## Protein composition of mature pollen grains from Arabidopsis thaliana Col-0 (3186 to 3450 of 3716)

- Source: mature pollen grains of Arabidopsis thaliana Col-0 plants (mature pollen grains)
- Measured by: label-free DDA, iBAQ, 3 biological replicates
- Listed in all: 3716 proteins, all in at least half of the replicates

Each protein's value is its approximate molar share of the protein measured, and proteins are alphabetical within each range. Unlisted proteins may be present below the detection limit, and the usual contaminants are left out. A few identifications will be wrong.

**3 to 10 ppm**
gene	protein
3BETAHSD/D2	3beta-hydroxysteroid-dehydrogenase/decarboxylase isoform 2
ABCB25	ABC transporter B family member 25, mitochondrial
ABCC14/ABCC4	ABC transporter C family member 14
ACA4	Calcium-transporting ATPase 4, plasma membrane-type
ACC2	Acetyl-CoA carboxylase 2
ACLA-2	ATP-citrate synthase alpha chain protein 2
ADK2	Adenylate kinase 3
ADNT1	Mitochondrial adenine nucleotide transporter ADNT1
AFC3	Serine/threonine-protein kinase AFC3
AGD6	Probable ADP-ribosylation factor GTPase-activating protein AGD6
AGD8	Probable ADP-ribosylation factor GTPase-activating protein AGD8
AKT6	Potassium channel AKT6
ALDH3H1	Aldehyde dehydrogenase family 3 member H1
AN	C-terminal binding protein AN
APA2	Aspartic proteinase A2
APT1	Adenine phosphoribosyltransferase 1, chloroplastic
APUM23	Pumilio homolog 23
ARI13	Probable E3 ubiquitin-protein ligase ARI13
ASG2	Protein ALTERED SEED GERMINATION 2
ASHR2	Histone-lysine N-methyltransferase ASHR2
At1g01920	SET domain-containing protein
At1g02150	Pentatricopeptide repeat-containing protein At1g02150
At1g04230	rRNA-processing protein EFG1
At1g07040	2-oxoadipate dioxygenase/decarboxylase, chloroplastic
At1g12150	WEB family protein At1g12150
At1g19600	At1g19600
At1g19940	Endoglucanase 2
At1g23100	Protein groES
At1g23500/ATG13A/FRS10	GDSL esterase/lipase At1g23500
At1g23750	F5O8.30 protein
At1g24300	GYF domain-containing protein
At1g26160	5'-deoxynucleotidase
At1g29470	Probable methyltransferase PMT24
At1g35220	FAM91 carboxy-terminus protein
At1g48090	Calcium-dependent lipid-binding family protein
At1g51250	At1g51250
At1g57700	Protein kinase superfamily protein
At1g63110	GPI transamidase subunit PIG-U
At1g69340	Appr-1-p processing enzyme family protein
At1g72340	Translation initiation factor eIF2B subunit alpha
At2g03850	At2g03850
At2g20690	Riboflavin synthase
At2g21590	Probable glucose-1-phosphate adenylyltransferase large subunit, chloroplastic
At2g25280	AmmeMemoRadiSam system protein B
At2g25530	AFG1-like ATPase family protein
At2g26210	Ankyrin repeat family protein
At2g27280	Coiled-coil protein (DUF2040)
At2g27680	At2g27680/F15K20.22
At2g28360	SIT4 phosphatase-associated family protein
At2g28540	RNA binding (RRM/RBD/RNP motifs) family protein
At2g30630	P-loop containing nucleoside triphosphate hydrolases superfamily protein
At2g32520	Alpha/beta-Hydrolases superfamily protein
At2g32850	non-specific serine/threonine protein kinase
At2g35920	DExH-box ATP-dependent RNA helicase DExH1
At2g37160	Transducin/WD40 repeat-like superfamily protein
At2g45300	3-phosphoshikimate 1-carboxyvinyltransferase, chloroplastic
At3g02490	Pentatricopeptide repeat-containing protein At3g02490, mitochondrial
At3g03130	LisH domain-like protein
At3g04490	Exportin-4
At3g04560	F7O18.3 protein
At3g04830	ER membrane protein complex subunit 2
At3g07810	RNA-binding (RRM/RBD/RNP motifs) family protein
At3g28780	Transmembrane protein, putative (DUF1216)
At3g28790	Transmembrane protein, putative (DUF1216)
At3g28820	Mediator of RNA polymerase II transcription subunit-like protein, putative (DUF1216)
At3g44620	acid phosphatase
At3g52570	AT3g52570/F22O6_50
At3g53390	Transducin/WD40 repeat-like superfamily protein
At3g54440	beta-galactosidase
At3g56080	Probable methyltransferase PMT22
At3g61480	Quinoprotein amine dehydrogenase, beta chain-like RIC1-like guanyl-nucleotide exchange factor
At4g02290	Endoglucanase 17
At4g08310	DNA ligase
At4g08960	Serine/threonine-protein phosphatase 2A activator
At4g11790	AT4g11790/T5C23_220
At4g12770	Auxilin-related protein 2
At4g12980	Cytochrome b561 and DOMON domain-containing protein At4g12980
At4g18440	Adenylosuccinate lyase
At4g20330	Transcription initiation factor IIE subunit beta
At4g20340	Transcription factor TFIIE, alpha subunit
At4g28450	DDB1- and CUL4-associated factor 13
At4g30310	FGGY carbohydrate kinase domain-containing protein
At4g31210	DNA topoisomerase
At4g38370	Phosphoglycerate mutase family protein
At4g39860	Hematological/neurological-like protein
At5g14500	glucose-6-phosphate 1-epimerase
At5g14820/At3g62470/At3g62540	Pentatricopeptide repeat-containing protein At5g14820, mitochondrial
At5g15110	Probable pectate lyase 19
At5g16960	Quinone oxidoreductase-like protein
At5g17530	phosphoglucomutase (alpha-D-glucose-1,6-bisphosphate-dependent)
At5g21050	Hyccin
At5g28040/At3g04930	Probable transcription factor At5g28040
At5g38840	Kanadaptin-like protein
At5g39900	Translation factor GUF1 homolog, mitochondrial
At5g51030	Short-chain dehydrogenase/reductase
At5g51530	Gb|AAD55616.1
At5g55860	WEB family protein At5g55860
At5g56900	Zinc finger CCCH domain-containing protein 64
At5g59390	Transcription regulator-like
At5g65490	Protein ecdysoneless homolog
ATEH1	Calcium-binding EF hand family protein
ATPC1	ATP synthase gamma chain 1, chloroplastic
ATR2	NADPH--cytochrome P450 reductase 2
BAM4	Inactive beta-amylase 4, chloroplastic
BCE2	Lipoamide acyltransferase component of branched-chain alpha-keto acid dehydrogenase complex, mitochondrial
BGAL11	Beta-galactosidase 11
BIG	Auxin transport protein BIG
BPL1	Putative RRM-containing protein
BRIX1-1	Ribosome biogenesis protein BRX1 homolog 1
BTS	Zinc finger protein BRUTUS
BZIP18	bZIP transcription factor 18
CALS10	Callose synthase 10
CALS12	Callose synthase 12
CBSDUF5/At1g12460	DUF21 domain-containing protein At5g52790
CLC-C	Chloride channel protein CLC-c
COQ5	2-methoxy-6-polyprenyl-1,4-benzoquinol methylase, mitochondrial
COQ6	Ubiquinone biosynthesis monooxygenase COQ6, mitochondrial
COX11	Cytochrome c oxidase assembly protein COX11, mitochondrial
CPK2	Calcium-dependent protein kinase 2
CRRSP24	Putative cysteine-rich repeat secretory protein 24
CRWN4	Protein CROWDED NUCLEI 4
CSLA2	Glucomannan 4-beta-mannosyltransferase 2
CYCT1-4	Cyclin-T1-4
CYP21-2	Peptidyl-prolyl cis-trans isomerase CYP21-2
CYP21-3	Peptidyl-prolyl cis-trans isomerase CYP21-3, mitochondrial
CYP63	Peptidyl-prolyl cis-trans isomerase CYP63
CYP98A9	Cytochrome P450 98A9
CYS4	Cysteine proteinase inhibitor 4
DCI1	Delta(3,5)-Delta(2,4)-dienoyl-CoA isomerase, peroxisomal
DIM1A	Ribosomal RNA small subunit methyltransferase
DL4605C	Pleckstrin homology (PH) domain-containing protein
DRP1E	Phragmoplastin DRP1E
EFTS	Elongation factor Ts, mitochondrial
ERDJ3A	DnaJ protein ERDJ3A
EXO70C1	Exocyst complex component EXO70C1
EXO84A	Exocyst complex component EXO84A
F17A17.16	Pectin lyase-like superfamily protein
F26K24.24	F26K24.24 protein
F2N1.39-01	Chitinase domain-containing protein 1
F3H7.11	F3H7.11 protein
F5D14.2	At1g32260
FIP1	GEM-like protein 1
FIS1A	Mitochondrial fission 1 protein A
FKFBP	6-phosphofructo-2-kinase/fructose-2,6-bisphosphatase
FLDH	NAD(P)-binding Rossmann-fold superfamily protein
FPA	Flowering time control protein FPA
FTSZ1	Cell division protein FtsZ homolog 1, chloroplastic
FYPP3	Phytochrome-associated serine/threonine-protein phosphatase 3
GAE2	UDP-glucuronate 4-epimerase 2
GAE5	UDP-glucuronate 4-epimerase 5
GALAK	Galacturonokinase
GC5	Golgin candidate 5
GCS	ceramide glucosyltransferase
GSTT1	Glutathione S-transferase T1
HDA5	Histone deacetylase 5
HER2	GroES-like zinc-binding alcohol dehydrogenase family protein
HIR1	Hypersensitive-induced response protein 1
HISN8	Histidinol dehydrogenase, chloroplastic
HMA1	Probable cadmium/zinc-transporting ATPase HMA1, chloroplastic
ILP1	Transcriptional repressor ILP1
INVA	Alkaline/neutral invertase A, mitochondrial
INVH	Probable alkaline/neutral invertase A, chloroplastic
IPP2	Isopentenyl-diphosphate Delta-isomerase II, chloroplastic
IPS1	Inositol-3-phosphate synthase isozyme 1
IRE	Probable serine/threonine protein kinase IRE
IREH1	Probable serine/threonine protein kinase IREH1
KIN10	SNF1-related protein kinase catalytic subunit alpha KIN10
KIN14G	Kinesin-like protein KIN-14G
KJC2	ADP-glucose pyrophosphorylase family protein
KOC1	Protein KINASE OF THE OUTER CHLOROPLAST MEMBRANE 1
KOR3	Endoglucanase 21
LCB1	Long chain base biosynthesis protein 1
LDL1	Lysine-specific histone demethylase 1 homolog 1
LESV	Protein LIKE EARLY STARVATION, chloroplastic
LNP22	Integral membrane metal-binding family protein (DUF2296)
MAA3	Probable helicase MAGATAMA 3
MAC12.6	U5 small nuclear ribonucleoprotein TSSC4
MCCB	Methylcrotonoyl-CoA carboxylase beta chain, mitochondrial
MDF20.5	Isopentenyl-diphosphate delta-isomerase
MFB16.9	SEC12-like protein
MFH8.1	At5g53090
MIP3	Sec1 family domain-containing protein MIP3
MKK5	Mitogen-activated protein kinase kinase 5
MOS14	Transportin MOS14
MSR2	Protein MANNAN SYNTHESIS-RELATED 2
MTR4	DExH-box ATP-dependent RNA helicase DExH9
MUK11.15	Nuclear transport factor 2 (NTF2) family protein
MZA15.26	At5g46840
NBR1	Protein NBR1 homolog
NCA1	Protein NCA1
NOF1	Protein NUCLEOLAR FACTOR 1
NRPC2	DNA-directed RNA polymerase III subunit 2
NRPD2	DNA-directed RNA polymerases IV and V subunit 2
NTMC2T6.1	C2 domain-containing protein At1g53590
NUP214	Nuclear pore complex protein NUP214
OFUT31	O-fucosyltransferase 31
ORP1C	Oxysterol-binding protein-related protein 1C
OVA2	Isoleucine--tRNA ligase, chloroplastic/mitochondrial
P67	Pentatricopeptide repeat-containing protein At4g16390, chloroplastic
PAT1H1	Protein PAT1 homolog 1
PBL2/PBL18/PBL4/…	Probable serine/threonine-protein kinase PBL2
PDIL1-3	Protein disulfide isomerase-like 1-3
PDS5A	Sister chromatid cohesion protein PDS5 homolog A
PDS5D	Sister chromatid cohesion protein PDS5 homolog D
PFD6	Prefoldin subunit 6
PFK5	ATP-dependent 6-phosphofructokinase 5, chloroplastic
PIP	Proline iminopeptidase
PME4	Pectinesterase 4
PRP38	Pre-mRNA-splicing factor 38
PRS3	Ribose-phosphate pyrophosphokinase 3, chloroplastic
PUX11	Plant UBX domain-containing protein 11
PUX9	Plant UBX domain-containing protein 9
PXN	Peroxisomal nicotinamide adenine dinucleotide carrier
PYD3	Beta-ureidopropionase
RABA1I	Ras-related protein RABA1i
RABA2C/RABA2D	Ras-related protein RABA2c
RABH1B	Ras-related protein RABH1b
RAP74	Transcription initiation factor IIF subunit alpha
RFC5	Replication factor C subunit 5
RH39	DEAD-box ATP-dependent RNA helicase 39
RIBA2	Monofunctional riboflavin biosynthesis protein RIBA 2, chloroplastic
RNL	tRNA ligase 1
RPA1B/RPA1D	Replication protein A 70 kDa DNA-binding subunit B
RPL13	Large ribosomal subunit protein uL13c
RRA2	Arabinosyltransferase RRA2
RRC1	Protein RRC1
RRS1	Disease resistance protein RRS1
SAC9	Probable phosphoinositide phosphatase SAC9
SAT5	Serine acetyltransferase 5
SCD1	DENN domain and WD repeat-containing protein SCD1
SECA1	Protein translocase subunit SECA1, chloroplastic
SLP2	At5g54100
SMAX1	Protein SUPPRESSOR OF MAX2 1
SMC2-1	Structural maintenance of chromosomes protein 2-1
SNL5	Paired amphipathic helix protein Sin3-like 5
SNX2B	Sorting nexin 2B
SVR3	Putative elongation factor TypA-like SVR3, chloroplastic
SWAP70	At2g30880/F7F1.9
SYP22	Syntaxin-22
SYT5	Synaptotagmin-5
T17J13.200	RING-type E3 ubiquitin transferase
T5L19.180	Protein phosphatase methylesterase 1
TBL16	Protein trichome birefringence-like 16
TOP2	DNA topoisomerase 2
TPS8	Probable alpha,alpha-trehalose-phosphate synthase [UDP-forming] 8
TRAPPC6	Transport protein particle (TRAPP) component
TRAPPC8	Tetratricopeptide repeat (TPR)-like superfamily protein
TRS130	Trafficking protein particle complex II-specific subunit 130 homolog
TRZ3/TRZ4	tRNase Z TRZ3, mitochondrial
TTM1	Inorganic pyrophosphatase TTM1
UBP2	Ubiquitin carboxyl-terminal hydrolase 2
UGD1	UDP-glucose 6-dehydrogenase 1
UPF2	Regulator of nonsense transcripts UPF2
VHA-a1	V-type proton ATPase subunit a1
VIP1	Inositol hexakisphosphate and diphosphoinositol-pentakisphosphate kinase VIP1
VPS20.1	Vacuolar protein sorting-associated protein 20 homolog 1
VPS35A	Vacuolar protein sorting-associated protein 35A
VPS52	Vacuolar protein sorting-associated protein 52 A
VPS9A	Vacuolar protein sorting-associated protein 9A
VSR2	Vacuolar-sorting receptor 2
WDL5	Protein WVD2-like 5
WDR26	WD repeat-containing protein 26 homolog
WIT1	WPP domain-interacting tail-anchored protein 1
XI-J	Myosin-16
ZDS1	Zeta-carotene desaturase, chloroplastic/chromoplastic